**ITGB1 (Integrin beta), Equus caballus**

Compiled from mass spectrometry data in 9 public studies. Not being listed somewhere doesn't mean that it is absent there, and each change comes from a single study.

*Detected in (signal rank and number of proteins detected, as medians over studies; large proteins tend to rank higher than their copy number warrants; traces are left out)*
• myofibroblasts  #74 of 3200 (1 study)
• superficial digital flexor tendon  #260 of 4600 (1 study)
• common digital extensor tendon  #320 of 3800 (1 study)
• right ventricle  #410 of 4600 (1 study)
• deep digital flexor tendon  #400 of 3900 (1 study)
• left atrium  #530 of 3100 (3 studies, 400 to 1000)
• right atrium  #720 of 3900 (2 studies, 410 to 1000)
• endometrium  #580 of 2000 (1 study)
• left ventricle  #770 of 3600 (2 studies, 380 to 1200)
• dental pulp  #430 of 880 (1 study)
• articular cartilage  #1000 of 3000 (1 study)

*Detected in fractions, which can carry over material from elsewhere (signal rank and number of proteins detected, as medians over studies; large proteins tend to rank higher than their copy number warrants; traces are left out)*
• blood plasma, depleted of abundant proteins  #210 of 930 (1 study)